# Bordetella pertussis BP2225 – Phospholipase

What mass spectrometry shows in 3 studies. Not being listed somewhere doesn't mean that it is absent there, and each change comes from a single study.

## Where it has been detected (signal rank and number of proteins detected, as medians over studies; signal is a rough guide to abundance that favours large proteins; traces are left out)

cultured cells — no. 1000 of 1900 (2 studies, 1000 to 1100)

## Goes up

Bordetella pertussis Tohama I cultured in Steiner-Scholte medium; hfq deletion vs wild type, both in iron-depleted medium: 9.8x (n=4)
Bordetella pertussis Tohama I cultured in Steiner-Scholte medium; iron-depleted vs iron-replete medium, wild type: 9x (n=4)
Bordetella pertussis Tohama I cultured in Steiner-Scholte medium; iron-depleted vs iron-replete medium, hfq mutant: 18x (n=4)